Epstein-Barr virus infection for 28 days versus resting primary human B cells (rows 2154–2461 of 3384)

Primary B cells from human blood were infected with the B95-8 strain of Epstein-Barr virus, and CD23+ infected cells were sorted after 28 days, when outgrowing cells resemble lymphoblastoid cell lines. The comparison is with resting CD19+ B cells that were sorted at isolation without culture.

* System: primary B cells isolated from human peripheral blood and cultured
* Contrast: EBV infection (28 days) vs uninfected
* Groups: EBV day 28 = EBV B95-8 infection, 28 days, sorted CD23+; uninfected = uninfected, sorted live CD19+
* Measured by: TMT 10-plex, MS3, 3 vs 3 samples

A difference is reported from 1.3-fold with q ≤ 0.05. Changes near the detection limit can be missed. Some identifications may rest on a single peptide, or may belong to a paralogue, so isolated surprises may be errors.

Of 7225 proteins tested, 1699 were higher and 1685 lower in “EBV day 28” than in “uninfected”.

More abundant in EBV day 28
Gene	Name	Factor	Consistent replicates
ALKBH1	Nucleic acid dioxygenase ALKBH1	1.8x	3/3
DDHD1	Phospholipase DDHD1	1.8x	3/3
LMCD1	LIM and cysteine-rich domains protein 1	1.8x	3/3
NSA2	Ribosome biogenesis protein NSA2 homolog	1.8x	3/3
HLTF	Helicase-like transcription factor	1.8x	3/3
SEC61B	Protein transport protein Sec61 subunit beta	1.8x	3/3
DICER1	Endoribonuclease Dicer	1.8x	3/3
MMAB	Corrinoid adenosyltransferase MMAB	1.8x	3/3
IARS1	Isoleucine--tRNA ligase, cytoplasmic	1.8x	3/3
ELOVL1	Very long chain fatty acid elongase 1	1.8x	3/3
CTU2	Cytoplasmic tRNA 2-thiolation protein 2	1.8x	3/3
PMVK	Phosphomevalonate kinase	1.8x	3/3
ENDOD1	Endonuclease domain-containing 1 protein	1.8x	3/3
FAHD2B	Oxaloacetate tautomerase FAHD2B, mitochondrial	1.8x	3/3
RIOK2	Serine/threonine-protein kinase RIO2	1.8x	3/3
OXA1L	Mitochondrial inner membrane protein OXA1L	1.8x	3/3
DMAC2	Distal membrane-arm assembly complex protein 2	1.8x	3/3
HSPA9	Stress-70 protein, mitochondrial	1.8x	3/3
LSM12	Protein LSM12	1.8x	3/3
YME1L1	ATP-dependent zinc metalloprotease YME1L1	1.8x	3/3
TOR1AIP2	Torsin-1A-interacting protein 2	1.8x	3/3
TAF12	Transcription initiation factor TFIID subunit 12	1.8x	3/3
SLC39A11	Zinc transporter ZIP11	1.8x	3/3
ACADM	Medium-chain specific acyl-CoA dehydrogenase, mitochondrial	1.8x	3/3
MTR	Methionine synthase	1.8x	3/3
MRPS14	Small ribosomal subunit protein uS14m	1.8x	3/3
FKBP8	Peptidyl-prolyl cis-trans isomerase FKBP8	1.8x	3/3
DTYMK	Thymidylate kinase	1.8x	3/3
ATAD2	ATPase family AAA domain-containing protein 2	1.8x	3/3
EMC1	ER membrane protein complex subunit 1	1.8x	3/3
RAB3D	Ras-related protein Rab-3D	1.8x	3/3
TRUB2	Pseudouridylate synthase TRUB2, mitochondrial	1.8x	3/3
TOP3A	DNA topoisomerase 3-alpha	1.8x	3/3
GEMIN2	Gem-associated protein 2	1.8x	3/3
MRPS6	Small ribosomal subunit protein bS6m	1.8x	3/3
IDI1	Isopentenyl-diphosphate Delta-isomerase 1	1.8x	3/3
PMPCA	Mitochondrial-processing peptidase subunit alpha	1.8x	3/3
SUGT1	Protein SGT1 homolog	1.8x	3/3
SPTLC2	Serine palmitoyltransferase 2	1.8x	3/3
SFXN4	Sideroflexin-4	1.8x	3/3
PNPLA4	Patatin-like phospholipase domain-containing protein 4	1.8x	3/3
RTTN	Rotatin	1.8x	3/3
OLA1	Obg-like ATPase 1	1.8x	3/3
WDR6	tRNA (34-2'-O)-methyltransferase regulator WDR6	1.8x	3/3
HM13	Signal peptide peptidase	1.8x	3/3
TRMT10A	tRNA methyltransferase 10 homolog A	1.8x	3/3
JPT2	Jupiter microtubule associated homolog 2	1.8x	3/3
FASTKD5	FAST kinase domain-containing protein 5, mitochondrial	1.8x	3/3
BCKDK	Branched-chain alpha-ketoacid dehydrogenase kinase	1.8x	3/3
MAGT1	Dolichyl-diphosphooligosaccharide--protein glycosyltransferase subunit MAGT1	1.8x	3/3
CASP7	Caspase-7	1.8x	3/3
UBR7	Putative E3 ubiquitin-protein ligase UBR7	1.8x	3/3
BIRC2	Baculoviral IAP repeat-containing protein 2	1.8x	3/3
SLFN5	Schlafen family member 5	1.8x	3/3
TRIT1	tRNA dimethylallyltransferase	1.8x	3/3
CDC123	Translation initiation factor eIF2 assembly protein	1.8x	3/3
CLNS1A	Methylosome subunit pICln	1.8x	3/3
SRP68	Signal recognition particle subunit SRP68	1.8x	3/3
COQ3	Ubiquinone biosynthesis O-methyltransferase, mitochondrial	1.8x	3/3
USP13	Ubiquitin carboxyl-terminal hydrolase 13	1.8x	3/3
GRN	Progranulin	1.8x	3/3
FBXO30	F-box only protein 30	1.8x	3/3
TIMM17B	Mitochondrial import inner membrane translocase subunit Tim17-B	1.8x	3/3
PRR14L	Protein PRR14L	1.8x	3/3
TIMMDC1	Complex I assembly factor TIMMDC1, mitochondrial	1.8x	3/3
MIS18BP1	Mis18-binding protein 1	1.8x	3/3
PPIF	Peptidyl-prolyl cis-trans isomerase F, mitochondrial	1.8x	3/3
NIP7	60S ribosome subunit biogenesis protein NIP7 homolog	1.8x	3/3
ANAPC7	Anaphase-promoting complex subunit 7	1.8x	3/3
AZI2	5-azacytidine-induced protein 2	1.8x	3/3
GOLT1B	Vesicle transport protein GOT1B	1.8x	3/3
IPO9	Importin-9	1.8x	3/3
MRPS23	Small ribosomal subunit protein mS23	1.8x	3/3
TARS1	Threonine--tRNA ligase 1, cytoplasmic	1.8x	3/3
ATAD3B	ATPase family AAA domain-containing protein 3B	1.8x	3/3
MARCKSL1	MARCKS-related protein	1.8x	3/3
MRPS10	Small ribosomal subunit protein uS10m	1.8x	3/3
PPIB	Peptidyl-prolyl cis-trans isomerase B	1.8x	3/3
LMO7	LIM domain only protein 7	1.8x	3/3
SLC33A1	Acetyl-coenzyme A transporter 1	1.7x	3/3
MAN2A1	Alpha-mannosidase 2	1.7x	3/3
YARS1	Tyrosine--tRNA ligase, cytoplasmic	1.7x	3/3
N4BP2	NEDD4-binding protein 2	1.7x	3/3
RDX	Radixin	1.7x	3/3
MRPS31	Small ribosomal subunit protein mS31	1.7x	3/3
MBTPS1	Membrane-bound transcription factor site-1 protease	1.7x	3/3
GMPPB	Mannose-1-phosphate guanylyltransferase catalytic subunit beta	1.7x	3/3
TRAF4	TNF receptor-associated factor 4	1.7x	3/3
UCHL3	Ubiquitin carboxyl-terminal hydrolase isozyme L3	1.7x	3/3
STOML2	Stomatin-like protein 2, mitochondrial	1.7x	3/3
ABCF2	ATP-binding cassette sub-family F member 2	1.7x	3/3
CMC2	COX assembly mitochondrial protein 2 homolog	1.7x	3/3
HSPA14	Heat shock 70 kDa protein 14	1.7x	3/3
SLC25A32	Solute carrier family 25 member 32	1.7x	3/3
TUBB4B	Tubulin beta-4B chain	1.7x	3/3
ADA2	Adenosine deaminase 2	1.7x	3/3
AHSA1	Activator of 90 kDa heat shock protein ATPase homolog 1	1.7x	3/3
RCHY1	RING finger and CHY zinc finger domain-containing protein 1	1.7x	3/3
ERAL1	GTPase Era, mitochondrial	1.7x	3/3
RMDN1	Regulator of microtubule dynamics protein 1	1.7x	3/3
TAPBP	Tapasin	1.7x	3/3
ZNHIT3	Zinc finger HIT domain-containing protein 3	1.7x	3/3
MEAK7	MTOR-associated protein MEAK7	1.7x	3/3
DCAF10	DDB1- and CUL4-associated factor 10	1.7x	3/3
KDM4A	Lysine-specific demethylase 4A	1.7x	3/3
SCLT1	Sodium channel and clathrin linker 1	1.7x	3/3
MCAT	Malonyl-CoA-acyl carrier protein transacylase, mitochondrial	1.7x	3/3
PIN1	Peptidyl-prolyl cis-trans isomerase NIMA-interacting 1	1.7x	3/3
IFT27	Intraflagellar transport protein 27 homolog	1.7x	3/3
GPI	Glucose-6-phosphate isomerase	1.7x	3/3
XPNPEP3	Xaa-Pro aminopeptidase 3	1.7x	3/3
CHMP5	Charged multivesicular body protein 5	1.7x	3/3
BPNT2	Golgi-resident adenosine 3',5'-bisphosphate 3'-phosphatase	1.7x	2/2
SLC25A22	Mitochondrial glutamate carrier 1	1.7x	3/3
TIMM44	Mitochondrial import inner membrane translocase subunit TIM44	1.7x	3/3
IGF2R	Cation-independent mannose-6-phosphate receptor	1.7x	3/3
ALG13	UDP-N-acetylglucosamine transferase subunit ALG13	1.7x	3/3
NANS	N-acetylneuraminate-9-phosphate synthase	1.7x	3/3
LDAH	Lipid droplet-associated hydrolase	1.7x	3/3
HUWE1	E3 ubiquitin-protein ligase HUWE1	1.7x	3/3
GMPPA	Mannose-1-phosphate guanylyltransferase regulatory subunit alpha	1.7x	3/3
YBX1	Y-box-binding protein 1	1.7x	3/3
ALDH3A2	Aldehyde dehydrogenase family 3 member A2	1.7x	3/3
PLOD3	Multifunctional procollagen lysine hydroxylase and glycosyltransferase LH3	1.7x	3/3
RPS27L	Ribosomal protein eS27-like	1.7x	3/3
OGFOD1	Prolyl 3-hydroxylase OGFOD1	1.7x	3/3
ODR4	Protein odr-4 homolog	1.7x	3/3
PLCG1	1-phosphatidylinositol 4,5-bisphosphate phosphodiesterase gamma-1	1.7x	3/3
KATNA1	Katanin p60 ATPase-containing subunit A1	1.7x	3/3
IFT74	Intraflagellar transport protein 74 homolog	1.7x	3/3
GEMIN6	Gem-associated protein 6	1.7x	3/3
MRPL35	Large ribosomal subunit protein bL35m	1.7x	3/3
GABARAPL2	Gamma-aminobutyric acid receptor-associated protein-like 2	1.7x	3/3
BET1L	BET1-like protein	1.7x	3/3
MRPS21	Small ribosomal subunit protein bS21m	1.7x	3/3
MKLN1	Muskelin	1.7x	3/3
CLPTM1	Putative lipid scramblase CLPTM1	1.7x	3/3
LAPTM5	Lysosomal-associated transmembrane protein 5	1.7x	3/3
EMC2	ER membrane protein complex subunit 2	1.7x	3/3
SLX9	Ribosome biogenesis protein SLX9 homolog	1.7x	3/3
ATL2	Atlastin-2	1.7x	3/3
MRPS27	Small ribosomal subunit protein mS27	1.7x	3/3
CDK5RAP1	Mitochondrial tRNA methylthiotransferase CDK5RAP1	1.7x	3/3
UBE3C	Ubiquitin-protein ligase E3C	1.7x	3/3
SRPRA	Signal recognition particle receptor subunit alpha	1.7x	3/3
OCIAD2	OCIA domain-containing protein 2	1.7x	3/3
PCM1	Pericentriolar material 1 protein	1.7x	3/3
FAF1	FAS-associated factor 1	1.7x	3/3
DNAJC21	DnaJ homolog subfamily C member 21	1.7x	3/3
PATL1	Protein PAT1 homolog 1	1.7x	3/3
RGS10	Regulator of G-protein signaling 10	1.7x	3/3
ERAP1	Endoplasmic reticulum aminopeptidase 1	1.7x	3/3
MEMO1	Protein MEMO1	1.7x	3/3
D2HGDH	D-2-hydroxyglutarate dehydrogenase, mitochondrial	1.7x	3/3

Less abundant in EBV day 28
Gene name	Protein name	Factor	Consistent replicates
DRAP1	Dr1-associated corepressor	1.7x	3/3
OMA1	Metalloendopeptidase OMA1, mitochondrial	1.7x	3/3
GIGYF1	GRB10-interacting GYF protein 1	1.7x	3/3
SH3BP5	SH3 domain-binding protein 5	1.7x	3/3
PRDX2	Peroxiredoxin-2	1.7x	3/3
TCF12	Transcription factor 12	1.7x	3/3
PRCC	Proline-rich protein PRCC	1.7x	3/3
TRAF5	TNF receptor-associated factor 5	1.7x	3/3
STRBP	Spermatid perinuclear RNA-binding protein	1.7x	3/3
CCS	Copper chaperone for superoxide dismutase	1.7x	3/3
TBC1D5	TBC1 domain family member 5	1.7x	3/3
SEPTIN6	Septin-6	1.7x	3/3
AMDHD2	N-acetylglucosamine-6-phosphate deacetylase	1.7x	3/3
CHTOP	Chromatin target of PRMT1 protein	1.7x	3/3
VASP	Vasodilator-stimulated phosphoprotein	1.7x	3/3
XRCC5	X-ray repair cross-complementing protein 5	1.7x	3/3
NGLY1	Peptide-N(4)-(N-acetyl-beta-glucosaminyl)asparagine amidase	1.7x	3/3
VPS16	Vacuolar protein sorting-associated protein 16 homolog	1.7x	3/3
SMARCA2	SWI/SNF-related matrix-associated actin-dependent regulator of chromatin subfamily A member 2	1.7x	3/3
BORCS5	BLOC-1-related complex subunit 5	1.7x	3/3
TPD52L2	Tumor protein D54	1.7x	3/3
CLINT1	Clathrin interactor 1	1.7x	3/3
STK25	Serine/threonine-protein kinase 25	1.7x	3/3
SDHB	Succinate dehydrogenase [ubiquinone] iron-sulfur subunit, mitochondrial	1.7x	3/3
TBC1D17	TBC1 domain family member 17	1.7x	3/3
ACTR2	Actin-related protein 2	1.7x	3/3
BPHL	Serine hydrolase BPHL	1.7x	3/3
PALM2AKAP2	PALM2-AKAP2 fusion protein	1.7x	3/3
TWF1	Twinfilin-1	1.7x	3/3
PHRF1	PHD and RING finger domain-containing protein 1	1.7x	3/3
LEMD2	LEM domain-containing protein 2	1.7x	3/3
TOP2B	DNA topoisomerase 2-beta	1.7x	3/3
RIC8A	Chaperone Ric-8A	1.7x	3/3
FAM76A	Protein FAM76A	1.7x	3/3
CR2	Complement receptor type 2	1.7x	3/3
STK26	Serine/threonine-protein kinase 26	1.7x	3/3
PCMT1	Protein-L-isoaspartate(D-aspartate) O-methyltransferase	1.7x	3/3
DEAF1	Deformed epidermal autoregulatory factor 1 homolog	1.7x	3/3
SFMBT1	Scm-like with four MBT domains protein 1	1.7x	3/3
DEF6	Differentially expressed in FDCP 6 homolog	1.7x	3/3
GIT2	ARF GTPase-activating protein GIT2	1.7x	3/3
DNAJC8	DnaJ homolog subfamily C member 8	1.7x	3/3
C9orf78	Splicing factor C9orf78	1.7x	3/3
CAPN7	Calpain-7	1.7x	3/3
YEATS4	YEATS domain-containing protein 4	1.7x	3/3
FBL	rRNA 2'-O-methyltransferase fibrillarin	1.7x	3/3
AGPAT5	1-acyl-sn-glycerol-3-phosphate acyltransferase epsilon	1.7x	3/3
ATE1	Arginyl-tRNA--protein transferase 1	1.7x	3/3
FIBP	Acidic fibroblast growth factor intracellular-binding protein	1.7x	3/3
PRPSAP1	Phosphoribosyl pyrophosphate synthase-associated protein 1	1.7x	3/3
CRIP1	Cysteine-rich protein 1	1.7x	3/3
JRK	Jerky protein homolog	1.7x	3/3
PTPN6	Tyrosine-protein phosphatase non-receptor type 6	1.7x	3/3
TAF5	Transcription initiation factor TFIID subunit 5	1.7x	3/3
FN3KRP	Ketosamine-3-kinase	1.7x	3/3
ARAF	Serine/threonine-protein kinase A-Raf	1.7x	3/3
SIPA1L1	Signal-induced proliferation-associated 1-like protein 1	1.7x	3/3
FNTA	Protein farnesyltransferase/geranylgeranyltransferase type-1 subunit alpha	1.7x	3/3
WDSUB1	WD repeat, SAM and U-box domain-containing protein 1	1.7x	3/3
IKBKB	Inhibitor of nuclear factor kappa-B kinase subunit beta	1.7x	3/3
ARL6IP5	PRA1 family protein 3	1.7x	3/3
VPS72	Vacuolar protein sorting-associated protein 72 homolog	1.7x	3/3
PPIG	Peptidyl-prolyl cis-trans isomerase G	1.7x	3/3
OTUD4	OTU domain-containing protein 4	1.7x	3/3
EFR3A	Protein EFR3 homolog A	1.7x	3/3
EXOC8	Exocyst complex component 8	1.7x	3/3
SARS2	Serine--tRNA ligase, mitochondrial	1.7x	3/3
WDR82	WD repeat-containing protein 82	1.7x	3/3
CLIC4	Chloride intracellular channel protein 4	1.7x	3/3
PEF1	Peflin	1.7x	3/3
GNL1	Guanine nucleotide-binding protein-like 1	1.7x	3/3
MAP3K2	Mitogen-activated protein kinase kinase kinase 2	1.7x	3/3
CAMK2D	Calcium/calmodulin-dependent protein kinase type II subunit delta	1.7x	3/3
PAN2	PAN2-PAN3 deadenylation complex catalytic subunit PAN2	1.7x	3/3
WASHC2A	WASH complex subunit 2A	1.7x	3/3
PHF11	PHD finger protein 11	1.7x	3/3
SASH3	SAM and SH3 domain-containing protein 3	1.7x	3/3
SAV1	Protein salvador homolog 1	1.7x	3/3
NSF	Vesicle-fusing ATPase	1.7x	3/3
BRD1	Bromodomain-containing protein 1	1.7x	3/3
PPP1R12C	Protein phosphatase 1 regulatory subunit 12C	1.7x	3/3
CASP1	Caspase-1	1.7x	3/3
PPWD1	Peptidylprolyl isomerase domain and WD repeat-containing protein 1	1.7x	3/3
PHF2	Lysine-specific demethylase PHF2	1.7x	3/3
TBC1D23	TBC1 domain family member 23	1.7x	3/3
DLAT	Dihydrolipoyllysine-residue acetyltransferase component of pyruvate dehydrogenase complex, mitochondrial	1.7x	3/3
DIABLO	Diablo IAP-binding mitochondrial protein	1.7x	3/3
CSNK1G3	Casein kinase I isoform gamma-3	1.7x	3/3
PHF20L1	PHD finger protein 20-like protein 1	1.7x	3/3
SNRNP27	U4/U6.U5 small nuclear ribonucleoprotein 27 kDa protein	1.7x	3/3
GBP4	Guanylate-binding protein 4	1.7x	3/3
HTATSF1	17S U2 SnRNP complex component HTATSF1	1.6x	3/3
NFRKB	Nuclear factor related to kappa-B-binding protein	1.6x	3/3
UNK	RING finger protein unkempt homolog	1.6x	3/3
EWSR1	RNA-binding protein EWS	1.6x	3/3
GPBP1	Vasculin	1.6x	3/3
SOS1	Son of sevenless homolog 1	1.6x	3/3
ZMAT2	Zinc finger matrin-type protein 2	1.6x	3/3
MYH11	Myosin-11	1.6x	3/3
SNAP23	Synaptosomal-associated protein 23	1.6x	3/3
MYL12B	Myosin regulatory light chain 12B	1.6x	3/3
SQOR	Sulfide:quinone oxidoreductase, mitochondrial	1.6x	3/3
PRDM10	PR domain zinc finger protein 10	1.6x	3/3
SPG21	Maspardin	1.6x	3/3
CAPNS1	Calpain small subunit 1	1.6x	3/3
UBXN6	UBX domain-containing protein 6	1.6x	3/3
TBC1D10A	TBC1 domain family member 10A	1.6x	3/3
GRK2	Beta-adrenergic receptor kinase 1	1.6x	3/3
HERC4	Probable E3 ubiquitin-protein ligase HERC4	1.6x	3/3
GCLC	Glutamate--cysteine ligase catalytic subunit	1.6x	3/3
AP1M1	AP-1 complex subunit mu-1	1.6x	3/3
CCDC32	Coiled-coil domain-containing protein 32	1.6x	3/3
BTF3L4	Transcription factor BTF3 homolog 4	1.6x	3/3
PI4KA	Phosphatidylinositol 4-kinase alpha	1.6x	3/3
PRKCSH	Glucosidase 2 subunit beta	1.6x	3/3
TRIM38	E3 ubiquitin-protein ligase TRIM38	1.6x	3/3
NOP58	Nucleolar protein 58	1.6x	3/3
ACIN1	Apoptotic chromatin condensation inducer in the nucleus	1.6x	3/3
GNB4	Guanine nucleotide-binding protein subunit beta-4	1.6x	3/3
XPC	DNA repair protein complementing XP-C cells	1.6x	3/3
NEIL2	Endonuclease 8-like 2	1.6x	3/3
CEP350	Centrosome-associated protein 350	1.6x	3/3
RING1	E3 ubiquitin-protein ligase RING1	1.6x	3/3
DOCK9	Dedicator of cytokinesis protein 9	1.6x	3/3
ZNF33A	Zinc finger protein 33A	1.6x	3/3
PLXNC1	Plexin-C1	1.6x	3/3
GLO1	Lactoylglutathione lyase	1.6x	3/3
PDXP	Chronophin	1.6x	3/3
PIK3CD	Phosphatidylinositol 4,5-bisphosphate 3-kinase catalytic subunit delta isoform	1.6x	3/3
PDS5B	Sister chromatid cohesion protein PDS5 homolog B	1.6x	3/3
GNPDA1	Glucosamine-6-phosphate deaminase 1	1.6x	3/3
PPP3CB	Serine/threonine-protein phosphatase 2B catalytic subunit beta isoform	1.6x	3/3
SLTM	SAFB-like transcription modulator	1.6x	3/3
SPTAN1	Spectrin alpha chain, non-erythrocytic 1	1.6x	3/3
WASHC2C	WASH complex subunit 2C	1.6x	3/3
VPS35L	VPS35 endosomal protein-sorting factor-like	1.6x	3/3
ARPC5	Actin-related protein 2/3 complex subunit 5	1.6x	3/3
ECH1	Delta(3,5)-Delta(2,4)-dienoyl-CoA isomerase, mitochondrial	1.6x	3/3
PPM1D	Protein phosphatase 1D	1.6x	3/3
PCK2	Phosphoenolpyruvate carboxykinase [GTP], mitochondrial	1.6x	3/3
MRGBP	MRG/MORF4L-binding protein	1.6x	3/3
WDR5	WD repeat-containing protein 5	1.6x	3/3
CCDC9	Coiled-coil domain-containing protein 9	1.6x	3/3
OSTF1	Osteoclast-stimulating factor 1	1.6x	3/3
KRI1	Protein KRI1 homolog	1.6x	3/3
EXOC5	Exocyst complex component 5	1.6x	3/3
PDCD6IP	Programmed cell death 6-interacting protein	1.6x	3/3
FLNA	Filamin-A	1.6x	3/3
SYNE1	Nesprin-1	1.6x	3/3
RAPGEF1	Rap guanine nucleotide exchange factor 1	1.6x	3/3
NDUFA13	NADH dehydrogenase [ubiquinone] 1 alpha subcomplex subunit 13	1.6x	3/3
AP4S1	AP-4 complex subunit sigma-1	1.6x	3/3
VARS1	Valine--tRNA ligase	1.6x	3/3
SCAF11	Protein SCAF11	1.6x	3/3